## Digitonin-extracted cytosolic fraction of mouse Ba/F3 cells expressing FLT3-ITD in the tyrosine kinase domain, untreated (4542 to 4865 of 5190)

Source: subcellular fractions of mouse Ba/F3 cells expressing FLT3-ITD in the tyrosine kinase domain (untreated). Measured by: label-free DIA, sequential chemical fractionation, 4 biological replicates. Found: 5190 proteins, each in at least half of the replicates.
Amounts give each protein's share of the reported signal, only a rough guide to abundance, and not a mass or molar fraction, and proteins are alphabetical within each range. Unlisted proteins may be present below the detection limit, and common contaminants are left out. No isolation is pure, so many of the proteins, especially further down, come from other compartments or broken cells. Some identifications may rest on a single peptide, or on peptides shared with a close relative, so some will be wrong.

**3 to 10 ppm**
- 1700017B05Rik
- A630001G21Rik (RIKEN cDNA A630001G21 gene)
- Aars2 (Alanine--tRNA ligase, mitochondrial) [Q14CH7] [known location: mitochondrion]
- Abt1 (Activator of basal transcription 1) [Q9QYL7] [known location: nucleus and nucleolus]
- Actr8 (Actin-related protein 8) [Q8R2S9] [known location: nucleus and chromosome]
- Add2 (Beta-adducin) [Q9QYB8] [known location: cytoplasm and cytoskeleton]
- Adgrg3 (Adhesion G protein-coupled receptor G3) [Q8R0T6] [known location: cell membrane]
- Adnp (Activity-dependent neuroprotector homeobox protein) [Q9Z103] [known location: nucleus and chromosome]
- Aff3 (AF4/FMR2 family member 3) [P51827] [known location: nucleus]
- Afmid (Kynurenine formamidase) [Q8K4H1] [known location: cytoplasm and cytosol]
- Ahdc1 (Transcription factor Gibbin) [Q6PAL7] [known location: nucleus and chromosome]
- Ahi1 (Jouberin) [Q8K3E5] [known location: cytoplasm and cytoskeleton]
- Akap11
- Ammecr1l (AMMECR1-like protein) [Q8JZZ6]
- Anapc11 (Anaphase-promoting complex subunit 11) [Q9CPX9] [known location: cytoplasm and nucleus]
- Ano6 (Anoctamin-6) [Q6P9J9] [known location: cell membrane]
- Ap1s2 (AP-1 complex subunit sigma-2) [Q9DB50] [known location: Golgi and cytoplasmic vesicle membrane]
- Ap4b1 (AP-4 complex subunit beta-1) [Q9WV76] [known location: Golgi]
- Ap4e1 (AP-4 complex subunit epsilon-1) [Q80V94] [known location: Golgi]
- Ap5z1 (AP-5 complex subunit zeta-1) [Q3U829] [known location: cytoplasm and nucleus]
- Apc2 (Adenomatous polyposis coli protein 2) [Q9Z1K7] [known location: cytoplasm and cytoskeleton]
- Apex2 (DNA-(apurinic or apyrimidinic site) endonuclease 2) [Q68G58] [known location: nucleus and cytoplasm]
- Appbp2 (Amyloid protein-binding protein 2) [Q9DAX9] [known location: nucleus and cytoplasm]
- Aptx (Aprataxin) [Q7TQC5] [known location: nucleus and nucleoplasm]
- Arglu1 (Arginine and glutamate-rich protein 1) [Q3UL36] [known location: nucleus and chromosome]
- Arhgap27 (Rho GTPase-activating protein 27) [A2AB59] [known location: cytoplasm and membrane]
- Arid2 (AT-rich interactive domain-containing protein 2) [E9Q7E2] [known location: nucleus]
- Armh3 (Armadillo-like helical domain-containing protein 3) [Q6PD19] [known location: Golgi and cytoplasm]
- Asnsd1 (Asparagine synthetase domain-containing protein 1) [Q8BFS9]
- Aspm (Abnormal spindle-like microcephaly-associated protein homolog) [Q8CJ27] [known location: cytoplasm and cytoskeleton]
- Atg9a (Autophagy-related protein 9A) [Q68FE2] [known location: preautophagosomal structure membrane and cytoplasmic vesicle]
- Atpaf1 (ATP synthase mitochondrial F1 complex assembly factor 1) [Q811I0] [known location: mitochondrion]
- Azi2 (5-azacytidine-induced protein 2) [Q9QYP6] [known location: cytoplasm]
- B4galt1 (Beta-1,4-galactosyltransferase 1) [P15535] [known location: Golgi and cell membrane]
- Banp (Protein BANP) [Q8VBU8] [known location: nucleus and cytoplasm]
- BC037034
- Bcdin3d (RNA 5'-monophosphate methyltransferase) [Q91YP1] [known location: cytoplasm]
- Bcl9 (B-cell CLL/lymphoma 9 protein) [Q9D219] [known location: nucleus]
- Bcr (Breakpoint cluster region protein) [Q6PAJ1] [known location: postsynaptic density and cell projection]
- Bend3 (BEN domain-containing protein 3) [Q6PAL0] [known location: nucleus and nucleolus]
- Blm (RecQ-like DNA helicase BLM) [O88700] [known location: nucleus]
- Bloc1s2 (Biogenesis of lysosome-related organelles complex 1 subunit 2) [Q9CWG9] [known location: cytoplasm and cytoskeleton]
- Bmt2
- Brd9 (Bromodomain-containing protein 9) [Q3UQU0] [known location: nucleus]
- C1rl (Complement C1r subcomponent-like protein) [Q3UZ09] [known location: secreted]
- Cabin1
- Camk2g (Calcium/calmodulin-dependent protein kinase type II subunit gamma) [Q923T9] [known location: sarcoplasmic reticulum membrane]
- Camkmt (Calmodulin-lysine N-methyltransferase) [Q3U2J5] [known location: cytoplasm and nucleus]
- Cask (Peripheral plasma membrane protein CASK) [O70589] [known location: nucleus and cytoplasm]
- Castor2 (Cytosolic arginine sensor for mTORC1 subunit 2) [Q8CAB8] [known location: cytoplasm and cytosol]
- Ccdc137 (Coiled-coil domain-containing protein 137) [Q8R0K4] [known location: chromosome]
- Ccdc174 (Coiled-coil domain-containing protein 174) [Q3U155] [known location: nucleus]
- Ccdc28a
- Ccdc92b
- Ccnd2 (G1/S-specific cyclin-D2) [P30280] [known location: nucleus and cytoplasm]
- Cd300lf (CMRF35-like molecule 1) [Q6SJQ7] [known location: cell membrane]
- Cd82 (CD82 antigen) [P40237] [known location: cell membrane and cytoplasmic vesicle]
- Cdk19 (Cyclin-dependent kinase 19) [Q8BWD8] [known location: cytoplasm and perinuclear region]
- Cdt1 (DNA replication factor Cdt1) [Q8R4E9] [known location: nucleus and chromosome]
- Cep192
- Cep83 (Centrosomal protein of 83 kDa) [Q9D5R3] [known location: cytoplasm and cytoskeleton]
- Cep85 (Centrosomal protein of 85 kDa) [Q8BMK0] [known location: cytoplasm and cytoskeleton]
- Chd3
- Cinp (Cyclin-dependent kinase 2-interacting protein) [Q9D0V8] [known location: nucleus]
- Cir1 (Corepressor interacting with RBPJ 1) [Q9DA19] [known location: nucleus and cytoplasm]
- Cmtr2 (Cap-specific mRNA (nucleoside-2'-O-)-methyltransferase 2) [Q8BWQ4] [known location: nucleus and cytoplasm]
- Cpeb4 (Cytoplasmic polyadenylation element-binding protein 4) [Q7TN98] [known location: cytoplasm and cell projection]
- Crebbp (Histone lysine acetyltransferase CREBBP) [P45481] [known location: cytoplasm and nucleus]
- Csnk1g1 (Casein kinase I isoform gamma-1) [Q8BTH8] [known location: cytoplasm]
- Cyhr1
- Cyld (Ubiquitin carboxyl-terminal hydrolase CYLD) [Q80TQ2] [known location: cytoplasm and perinuclear region]
- Cyth1 (Cytohesin-1) [Q9QX11] [known location: cell membrane and cytoplasm]
- D3Ertd751e (UPF0462 protein C4orf33 homolog) [Q8BGN2]
- Dcp1b (mRNA-decapping enzyme 1B) [Q3U564] [known location: cytoplasm and nucleus]
- Ddx54 (ATP-dependent RNA helicase DDX54) [Q8K4L0] [known location: nucleus and nucleolus]
- Ddx59 (Probable ATP-dependent RNA helicase DDX59) [Q9DBN9] [known location: cytoplasm and nucleus]
- Desi1 (Desumoylating isopeptidase 1) [Q9CQT7] [known location: cytoplasm and nucleus]
- Dgcr6 (Protein DGCR6) [O35347]
- Dhrs1 (Dehydrogenase/reductase SDR family member 1) [Q99L04] [known location: endoplasmic reticulum]
- Dhrsx (Polyprenol dehydrogenase) [Q8VBZ0] [known location: lipid droplet and secreted]
- Dhx40 (Probable ATP-dependent RNA helicase DHX40) [Q6PE54]
- Dhx57 (Putative ATP-dependent RNA helicase DHX57) [Q6P5D3]
- Dhx8 (ATP-dependent RNA helicase DHX8) [A2A4P0] [known location: nucleus]
- Dip2a (Disco-interacting protein 2 homolog A) [Q8BWT5] [known location: cell membrane and mitochondrion]
- Dis3l (DIS3-like exonuclease 1) [Q8C0S1] [known location: cytoplasm]
- Dop1a (Protein DOP1A) [Q8BL99] [known location: Golgi]
- Dot1l
- Dtl (Denticleless protein homolog) [Q3TLR7] [known location: nucleus and cytoplasm]
- Dvl3 (Segment polarity protein dishevelled homolog DVL-3) [Q61062] [known location: cytoplasm]
- Dym (Dymeclin) [Q8CHY3] [known location: cytoplasm and Golgi]
- Dzip3 (E3 ubiquitin-protein ligase DZIP3) [Q7TPV2] [known location: cytoplasm]
- Edrf1 (Erythroid differentiation-related factor 1) [Q6GQV7] [known location: nucleus]
- Ehbp1 (EH domain-binding protein 1) [Q69ZW3] [known location: cytoplasm and membrane]
- Eif4ebp2 (Eukaryotic translation initiation factor 4E-binding protein 2) [P70445] [known location: cytoplasm and nucleus]
- Emc1 (ER membrane protein complex subunit 1) [Q8C7X2] [known location: endoplasmic reticulum]
- Enpp5 (Ectonucleotide pyrophosphatase/phosphodiesterase family member 5) [Q9EQG7] [known location: secreted and membrane]
- Epc2 (Enhancer of polycomb homolog 2) [Q8C0I4] [known location: nucleus]
- Ercc5 (DNA excision repair protein ERCC-5) [P35689] [known location: nucleus and chromosome]
- Ercc6 (DNA excision repair protein ERCC-6) [F8VPZ5] [known location: nucleus and chromosome]
- Erf (ETS domain-containing transcription factor ERF) [P70459] [known location: nucleus]
- Espnl (Espin-like protein) [Q3UYR4] [known location: cell projection and stereocilium]
- Etv3 (ETS translocation variant 3) [Q8R4Z4] [known location: nucleus]
- Evpl (Envoplakin) [Q9D952] [known location: cell junction and desmosome]
- F8a
- Fam168a (Protein FAM168A) [Q8BGZ2]
- Fanca (Fanconi anemia group A protein homolog) [Q9JL70] [known location: nucleus and cytoplasm]
- Fancc (Fanconi anemia group C protein homolog) [P50652] [known location: nucleus and cytoplasm]
- Fancf (Fanconi anemia group F protein) [E9Q5Z5] [known location: nucleus]
- Fancl (E3 ubiquitin-protein ligase FANCL) [Q9CR14] [known location: cytoplasm and nucleus]
- Fbxl18
- Fbxo25 (F-box only protein 25) [Q9D2Y6] [known location: nucleus]
- Fbxo28 (F-box only protein 28) [Q8BIG4] [known location: chromosome and centromere]
- Fbxw8 (F-box/WD repeat-containing protein 8) [Q8BIA4] [known location: cytoplasm and perinuclear region]
- Fgd2 (FYVE, RhoGEF and PH domain-containing protein 2) [Q8BY35] [known location: cytoplasm and nucleus]
- Flot1 (Flotillin-1) [O08917] [known location: cell membrane and endosome]
- Fmnl3 (Formin-like protein 3) [Q6ZPF4] [known location: cytoplasm and cell membrane]
- Foxk2 (Forkhead box protein K2) [Q3UCQ1] [known location: nucleus and cytoplasm]
- Gatd3a
- Gch1 (GTP cyclohydrolase 1) [Q05915] [known location: cytoplasm and nucleus]
- Gfod1 (Glucose-fructose oxidoreductase domain-containing protein 1) [Q3UHD2] [known location: secreted]
- Ggt7 (Glutathione hydrolase 7) [Q99JP7] [known location: membrane]
- Gimap9 (GTPase IMAP family member 9) [G3X987]
- Gla (Alpha-galactosidase A) [P51569] [known location: lysosome]
- Gm340
- Gpcpd1 (Glycerophosphocholine phosphodiesterase GPCPD1) [Q8C0L9] [known location: cytoplasm and cytosol]
- Grap (GRB2-related adapter protein) [Q9CX99] [known location: membrane and synapse]
- Gtf2h1 (General transcription factor IIH subunit 1) [Q9DBA9] [known location: nucleus]
- Gvin1 (Interferon-induced very large GTPase 1) [Q80SU7] [known location: cytoplasm and cytosol]
- Helq (Helicase POLQ-like) [Q2VPA6] [known location: nucleus and chromosome]
- Hnrnph3
- Il1rap (Interleukin-1 receptor accessory protein) [Q61730] [known location: cell membrane and secreted]
- Impact (Protein IMPACT) [O55091] [known location: cytoplasm]
- Irf5 (Interferon regulatory factor 5) [P56477] [known location: cytoplasm and nucleus]
- Jak3 (Tyrosine-protein kinase JAK3) [Q62137] [known location: endomembrane system and cytoplasm]
- Jakmip1 (Janus kinase and microtubule-interacting protein 1) [Q8BVL9] [known location: cytoplasm and cytoskeleton]
- Jund (Transcription factor JunD) [P15066] [known location: nucleus]
- Katnb1 (Katanin p80 WD40 repeat-containing subunit B1) [Q8BG40] [known location: cytoplasm and cytoskeleton]
- Kbtbd8 (Kelch repeat and BTB domain-containing protein 8) [Q3UQV5] [known location: cytoplasm and cytoskeleton]
- Kdm7a (Lysine-specific demethylase 7A) [Q3UWM4] [known location: nucleus]
- Kif20a (Kinesin-like protein KIF20A) [P97329] [known location: Golgi and cytoplasm]
- Kif3a (Kinesin-like protein KIF3A) [P28741] [known location: cytoplasm and cytoskeleton]
- Kif3b (Kinesin-like protein KIF3B) [Q61771] [known location: cytoplasm and cytoskeleton]
- Kif7 (Kinesin-like protein KIF7) [B7ZNG0] [known location: cell projection and cilium]
- Kifap3 (Kinesin-associated protein 3) [P70188]
- Klhl5
- Krit1 (Krev interaction trapped protein 1) [Q6S5J6] [known location: cytoplasm and cytoskeleton]
- Letm2 (LETM1 domain-containing protein LETM2, mitochondrial) [Q7TNU7] [known location: mitochondrion]
- Lnx2 (Ligand of Numb protein X 2) [Q91XL2]
- Lrp1 (Prolow-density lipoprotein receptor-related protein 1) [Q91ZX7] [known location: cell membrane and membrane]
- Lrp6 (Low-density lipoprotein receptor-related protein 6) [O88572] [known location: cell membrane and endoplasmic reticulum]
- Lztr1 (Leucine-zipper-like transcriptional regulator 1) [Q9CQ33] [known location: endomembrane system and recycling endosome]
- Maf1 (Repressor of RNA polymerase III transcription MAF1 homolog) [Q9D0U6] [known location: nucleus and cytoplasm]
- Mapk11 (Mitogen-activated protein kinase 11) [Q9WUI1] [known location: cytoplasm and nucleus]
- Mast3 (Microtubule-associated serine/threonine-protein kinase 3) [Q3U214] [known location: cytoplasm]
- Mastl (Serine/threonine-protein kinase greatwall) [Q8C0P0] [known location: cytoplasm and cytoskeleton]
- Mea1 (Male-enhanced antigen 1) [Q64327]
- Med13 (Mediator of RNA polymerase II transcription subunit 13) [Q5SWW4] [known location: nucleus]
- Med29 (Mediator of RNA polymerase II transcription subunit 29) [Q9DB91] [known location: nucleus]
- Mex3d (RNA-binding protein MEX3D) [Q3UE17] [known location: cytoplasm and nucleus]
- Mkrn1 (E3 ubiquitin-protein ligase makorin-1) [Q9QXP6]
- Mlxip (MLX-interacting protein) [Q2VPU4] [known location: cytoplasm and nucleus]
- Mmaa (Methylmalonic aciduria type A homolog, mitochondrial) [Q8C7H1] [known location: mitochondrion and cytoplasm]
- Morc2a (ATPase MORC2A) [Q69ZX6] [known location: nucleus and cytoplasm]
- Mplkip (M-phase-specific PLK1-interacting protein) [Q9D011] [known location: nucleus and cytoplasm]
- Mprip (Myosin phosphatase Rho-interacting protein) [P97434] [known location: cytoplasm and cytoskeleton]
- Mrpl58 (Large ribosomal subunit protein mL62) [Q8R035] [known location: mitochondrion]
- Msantd2 (Myb/SANT-like DNA-binding domain-containing protein 2) [Q6NZR2]
- Mthfr (Methylenetetrahydrofolate reductase (NADPH)) [Q9WU20]
- Mtmr14 (Phosphatidylinositol-3,5-bisphosphate 3-phosphatase MTMR14) [Q8VEL2] [known location: cytoplasm]
- Mtss1 (Protein MTSS 1) [Q8R1S4] [known location: cytoplasm and cytoskeleton]
- Mutyh (Adenine DNA glycosylase) [Q99P21] [known location: nucleus and mitochondrion]
- Myh7b (Myosin-7B) [A2AQP0] [known location: membrane]
- Mysm1 (Deubiquitinase MYSM1) [Q69Z66] [known location: nucleus and cytoplasm]
- Ncoa7 (Nuclear receptor coactivator 7) [Q6DFV7] [known location: nucleus]
- Nedd9 (Enhancer of filamentation 1) [O35177] [known location: cytoplasm and cell cortex]
- Neil3 (Endonuclease 8-like 3) [Q8K203] [known location: nucleus and chromosome]
- Nf1 (Neurofibromin) [Q04690] [known location: nucleus and nucleolus]
- Nfkbie (NF-kappa-B inhibitor epsilon) [O54910] [known location: cytoplasm]
- Npnt (Nephronectin) [Q91V88] [known location: secreted and extracellular space]
- Nrip1 (Nuclear receptor-interacting protein 1) [Q8CBD1] [known location: nucleus]
- Nsmce2 (E3 SUMO-protein ligase NSE2) [Q91VT1] [known location: nucleus and chromosome]
- Nudt12 (NAD-capped RNA hydrolase NUDT12) [Q9DCN1] [known location: cytoplasm and peroxisome]
- Nup160 (Nuclear pore complex protein Nup160) [Q9Z0W3] [known location: nucleus and nuclear pore complex]
- Nupl2
- Otub2 (Ubiquitin thioesterase OTUB2) [Q9CQX0]
- Otud7b (OTU domain-containing protein 7B) [B2RUR8] [known location: cytoplasm and nucleus]
- Parp9 (Protein mono-ADP-ribosyltransferase PARP9) [Q8CAS9] [known location: cytoplasm and cytosol]
- Pars2 (Probable proline--tRNA ligase, mitochondrial) [Q8CFI5] [known location: mitochondrion]
- Pdcd2l (Programmed cell death protein 2-like) [Q8C5N5]
- Pde8b (High affinity cAMP-specific and IBMX-insensitive 3',5'-cyclic phosphodiesterase 8B) [E9Q4S1]
- Pdk1 ([Pyruvate dehydrogenase (acetyl-transferring)] kinase isozyme 1, mitochondrial) [Q8BFP9] [known location: mitochondrion]
- Phf3
- Pias2 (E3 SUMO-protein ligase PIAS2) [Q8C5D8] [known location: nucleus and pml body]
- Pik3c2g (Phosphatidylinositol 3-kinase C2 domain-containing subunit gamma) [O70167] [known location: membrane]
- Pik3r6 (Phosphoinositide 3-kinase regulatory subunit 6) [Q3U6Q4] [known location: cytoplasm and cell membrane]
- Pim1 (Serine/threonine-protein kinase pim-1) [P06803] [known location: cytoplasm and nucleus]
- Pinx1 (PIN2/TERF1-interacting telomerase inhibitor 1) [Q9CZX5] [known location: nucleus and nucleolus]
- Pip5k1b (Phosphatidylinositol 4-phosphate 5-kinase type-1 beta) [P70181] [known location: cytoplasm and cytosol]
- Plaur (Urokinase plasminogen activator surface receptor) [P35456] [known location: cell membrane and secreted]
- Plekhm1 (Pleckstrin homology domain-containing family M member 1) [Q7TSI1] [known location: autolysosome membrane and endosome membrane]
- Poll (DNA polymerase lambda) [Q9QXE2] [known location: nucleus]
- Polr3d (DNA-directed RNA polymerase III subunit RPC4) [Q91WD1] [known location: nucleus]
- Polr3g (DNA-directed RNA polymerase III subunit RPC7) [Q6NXY9] [known location: nucleus and cytoplasm]
- Ppp1r37 (Protein phosphatase 1 regulatory subunit 37) [Q8BKR5]
- Ppp2r5b (Serine/threonine-protein phosphatase 2A 56 kDa regulatory subunit beta isoform) [Q6PD28] [known location: cytoplasm]
- Prag1 (Inactive tyrosine-protein kinase PRAG1) [Q571I4] [known location: cytoplasm and nucleus]
- Prkag1 (5'-AMP-activated protein kinase subunit gamma-1) [O54950]
- Ptov1 (Prostate tumor-overexpressed gene 1 protein homolog) [Q91VU8] [known location: cytoplasm and nucleus]
- Ptp4a1 (Protein tyrosine phosphatase type IVA 1) [Q63739] [known location: cell membrane and early endosome]
- Ptpmt1 (Phosphatidylglycerophosphatase and protein-tyrosine phosphatase 1) [Q66GT5] [known location: mitochondrion]
- Pxk (PX domain-containing protein kinase-like protein) [Q8BX57] [known location: cytoplasm and cell membrane]
- R3hcc1 (R3H and coiled-coil domain-containing protein 1) [Q8BSI6]
- Rab3ip (Rab-3A-interacting protein) [Q68EF0] [known location: cytoplasm and nucleus]
- Rab5b (Ras-related protein Rab-5B) [P61021] [known location: cell membrane and early endosome membrane]
- Rad51d (DNA repair protein RAD51 homolog 4) [O55230] [known location: nucleus and chromosome]
- Rad54l (DNA repair and recombination protein RAD54-like) [P70270] [known location: nucleus]
- Rbm34 (RNA-binding protein 34) [Q8C5L7] [known location: nucleus and nucleolus]
- Rcan1 (Calcipressin-1) [Q9JHG6]
- Rfxap (Regulatory factor X-associated protein) [Q8VCG9] [known location: nucleus]
- Rgcc (Regulator of cell cycle RGCC) [Q9DBX1] [known location: cytoplasm and nucleus]
- Rgl1 (Ral guanine nucleotide dissociation stimulator-like 1) [Q60695]
- Rgl2 (Ral guanine nucleotide dissociation stimulator-like 2) [Q61193]
- Rinl (Ras and Rab interactor-like protein) [Q80UW3] [known location: cell projection and ruffle]
- Ripk2 (Receptor-interacting serine/threonine-protein kinase 2) [P58801] [known location: cytoplasm and cell membrane]
- Rmnd5b (E3 ubiquitin-protein transferase RMND5B) [Q91YQ7] [known location: cytoplasm and cytosol]
- Rnf113a1 (Ring finger protein 113A1)
- Rnf13 (E3 ubiquitin-protein ligase RNF13) [O54965] [known location: endoplasmic reticulum and late endosome membrane]
- Rnf138 (E3 ubiquitin-protein ligase RNF138) [Q9CQE0] [known location: chromosome]
- Rnf34 (E3 ubiquitin-protein ligase RNF34) [Q99KR6] [known location: cell membrane and endomembrane system]
- Rpain (RPA-interacting protein) [Q9CWY9] [known location: nucleus]
- Rpl11 (Large ribosomal subunit protein uL5) [Q9CXW4] [known location: nucleus and nucleolus]
- Rplp1 (Large ribosomal subunit protein P1) [P47955]
- Rraga (Ras-related GTP-binding protein A) [Q80X95] [known location: cytoplasm and nucleus]
- Rras (Ras-related protein R-Ras) [P10833] [known location: cell membrane]
- Runx2 (Runt-related transcription factor 2) [Q08775] [known location: nucleus and cytoplasm]
- Rxrb (Retinoic acid receptor RXR-beta) [P28704] [known location: nucleus and cytoplasm]
- Sacs (Sacsin) [Q9JLC8] [known location: cytoplasm]
- Sap130 (Histone deacetylase complex subunit SAP130) [Q8BIH0] [known location: nucleus]
- Sass6 (Spindle assembly abnormal protein 6 homolog) [Q80UK7] [known location: cytoplasm and cytoskeleton]
- Scaf1 (Splicing factor, arginine/serine-rich 19) [Q5U4C3] [known location: nucleus]
- Scaper
- Sde2 (Splicing regulator SDE2) [Q8K1J5] [known location: nucleus and cytoplasm]
- Secisbp2 (Selenocysteine insertion sequence-binding protein 2) [Q3U1C4] [known location: cytoplasm and nucleus]
- Secisbp2l (Selenocysteine insertion sequence-binding protein 2-like) [Q6A098]
- Serpinb1a (Leukocyte elastase inhibitor A) [Q9D154] [known location: secreted and cytoplasm]
- Serpine1 (Plasminogen activator inhibitor 1) [P22777] [known location: secreted]
- Sgf29 (SAGA-associated factor 29) [Q9DA08] [known location: nucleus]
- Sgk3 (Serine/threonine-protein kinase Sgk3) [Q9ERE3] [known location: cytoplasmic vesicle and early endosome]
- Shprh (E3 ubiquitin-protein ligase SHPRH) [Q7TPQ3]
- Ska1 (SKA complex subunit 1) [Q9CPV1] [known location: cytoplasm and cytoskeleton]
- Ska2 (SKA complex subunit 2) [Q9CR46] [known location: cytoplasm and cytoskeleton]
- Slc39a10 (Zinc transporter ZIP10) [Q6P5F6] [known location: cell membrane and apical cell membrane]
- Slc7a6 (Y+L amino acid transporter 2) [Q8BGK6] [known location: cell membrane]
- Smarcd2 (SWI/SNF-related matrix-associated actin-dependent regulator of chromatin subfamily D member 2) [Q99JR8] [known location: nucleus]
- Sos2 (Son of sevenless homolog 2) [Q02384]
- Speg (Striated muscle-specific serine/threonine-protein kinase) [Q62407] [known location: nucleus]
- Spi1 (Transcription factor PU.1) [P17433] [known location: nucleus]
- Srf (Serum response factor) [Q9JM73] [known location: nucleus]
- Srfbp1 (Serum response factor-binding protein 1) [Q9CZ91] [known location: cytoplasm and perinuclear region]
- St3gal1 (CMP-N-acetylneuraminate-beta-galactosamide-alpha-2,3-sialyltransferase 1) [P54751] [known location: Golgi and secreted]
- Stil (SCL-interrupting locus protein homolog) [Q60988] [known location: cytoplasm and cytosol]
- Stk11ip (Serine/threonine-protein kinase 11-interacting protein) [Q3TAA7] [known location: cytoplasm]
- Supt3
- Taf1 (Transcription initiation factor TFIID subunit 1) [Q80UV9] [known location: nucleus]
- Taf12 (Transcription initiation factor TFIID subunit 12) [Q8VE65] [known location: nucleus]
- Taf4
- Taf5 (Transcription initiation factor TFIID subunit 5) [Q8C092] [known location: nucleus]
- Tarsl2
- Tbc1d10c (Carabin) [Q8C9V1]
- Tbc1d2 (TBC1 domain family member 2A) [B1AVH7] [known location: cytoplasm and cytoplasmic vesicle]
- Tcf20 (Transcription factor 20) [Q9EPQ8] [known location: nucleus]
- Tenm1 (Teneurin-1) [Q9WTS4] [known location: cell membrane and cytoplasm]
- Tfeb (Transcription factor EB) [Q9R210] [known location: nucleus and cytoplasm]
- Thap11 (THAP domain-containing protein 11) [Q9JJD0] [known location: nucleus and cytoplasm]
- Tjp3 (Tight junction protein ZO-3) [Q9QXY1] [known location: cell membrane and cell junction]
- Tlk2 (Serine/threonine-protein kinase tousled-like 2) [O55047] [known location: nucleus and nucleoplasm]
- Tm4sf4 (Transmembrane 4 L6 family member 4) [Q91XD3] [known location: membrane]
- Tmed8 (Protein TMED8) [Q3UHI4]
- Tnip2 (TNFAIP3-interacting protein 2) [Q99JG7] [known location: cytoplasm]
- Tra2a (Transformer-2 protein homolog alpha) [Q6PFR5] [known location: nucleus]
- Traf3ip1 (TRAF3-interacting protein 1) [Q149C2] [known location: cytoplasm and cytoskeleton]
- Traf7 (E3 ubiquitin-protein ligase TRAF7) [Q922B6] [known location: cytoplasmic vesicle and cytoplasm]
- Traip (E3 ubiquitin-protein ligase TRAIP) [Q8VIG6] [known location: nucleus and nucleoplasm]
- Triobp (TRIO and F-actin-binding protein) [Q99KW3] [known location: nucleus and cytoplasm]
- Trir (Telomerase RNA component interacting RNase) [Q9D735]
- Trmt13 (tRNA:m(4)X modification enzyme TRM13 homolog) [Q8BYH3]
- Trrap (Transformation/transcription domain-associated protein) [Q80YV3] [known location: nucleus]
- Tsc22d2 (TSC22 domain family protein 2) [E9Q7M2]
- Ube2j1 (Ubiquitin-conjugating enzyme E2 J1) [Q9JJZ4] [known location: endoplasmic reticulum]
- Ube3d (E3 ubiquitin-protein ligase E3D) [Q8BX13] [known location: cytoplasm]
- Usp1 (Ubiquitin carboxyl-terminal hydrolase 1) [Q8BJQ2] [known location: nucleus]
- Usp22 (Ubiquitin carboxyl-terminal hydrolase 22) [Q5DU02] [known location: nucleus and cytoplasm]
- Usp40 (Ubiquitin carboxyl-terminal hydrolase 40) [Q8BWR4]
- Utp14b (U3 small nucleolar RNA-associated protein 14 homolog B) [Q6EJB6] [known location: nucleus and nucleolus]
- Wdfy3 (WD repeat and FYVE domain-containing protein 3) [Q6VNB8] [known location: nucleus and cytoplasm]
- Wdr13 (WD repeat-containing protein 13) [Q91V09] [known location: nucleus]
- Yae1d1
- Zbtb11 (Zinc finger and BTB domain-containing protein 11) [G5E8B9] [known location: nucleus and nucleolus]
- Zc2hc1a (Zinc finger C2HC domain-containing protein 1A) [Q8BJH1]
- Zc3h10 (Zinc finger CCCH domain-containing protein 10) [Q8R205] [known location: nucleus]
- Zc3h8 (Zinc finger CCCH domain-containing protein 8) [Q9JJ48] [known location: nucleus]
- Zcchc2 (Zinc finger CCHC domain-containing protein 2) [Q69ZB8]
- Zfand3 (AN1-type zinc finger protein 3) [Q497H0]
- Zfp407
- Zfyve16 (Zinc finger FYVE domain-containing protein 16) [Q80U44] [known location: cytoplasm and early endosome membrane]
- Zfyve19 (Abscission/NoCut checkpoint regulator) [Q9DAZ9] [known location: cytoplasm and cytoskeleton]
- Zhx1 (Zinc fingers and homeoboxes protein 1) [P70121] [known location: nucleus]
- Zmynd19 (Zinc finger MYND domain-containing protein 19) [Q9CQG3] [known location: cytoplasm and cell membrane]
- Znf24 (Zinc finger protein 24) [Q91VN1] [known location: nucleus]
- Znf568 (Zinc finger protein 568) [E9PYI1] [known location: nucleus]
- Znf668 (Zinc finger protein 668) [Q8K2R5] [known location: nucleus]
- Znf771 (Zinc finger protein 771) [Q8BJ90] [known location: nucleus]
- Zranb3 (DNA annealing helicase and endonuclease ZRANB3) [Q6NZP1] [known location: nucleus and chromosome]
- Zswim7 (Zinc finger SWIM domain-containing protein 7) [Q9CWQ2] [known location: nucleus]

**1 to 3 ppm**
- Fam83d (Protein FAM83D) [Q9D7I8] [known location: cytoplasm and cytoskeleton]
- Fkbp1b (Peptidyl-prolyl cis-trans isomerase FKBP1B) [Q9Z2I2] [known location: cytoplasm and sarcoplasmic reticulum]
- Mef2d (Myocyte-specific enhancer factor 2D) [Q63943] [known location: nucleus]
- Nudt15 (Nucleotide triphosphate diphosphatase NUDT15) [Q8BG93]
- Phospho2 (Pyridoxal phosphate phosphatase PHOSPHO2) [Q9D9M5]
- Rad18 (E3 ubiquitin-protein ligase RAD18) [Q9QXK2] [known location: nucleus and cytoplasm]
- Sec14l1 (SEC14-like protein 1) [A8Y5H7] [known location: cytoplasm and Golgi]
- Timm8a1 (Mitochondrial import inner membrane translocase subunit Tim8 A) [Q9WVA2] [known location: mitochondrion]
- Trpc4ap (Short transient receptor potential channel 4-associated protein) [Q9JLV2] [known location: cytoplasm and perinuclear region]
- Vamp3 (Vesicle-associated membrane protein 3) [P63024] [known location: early endosome membrane and recycling endosome membrane]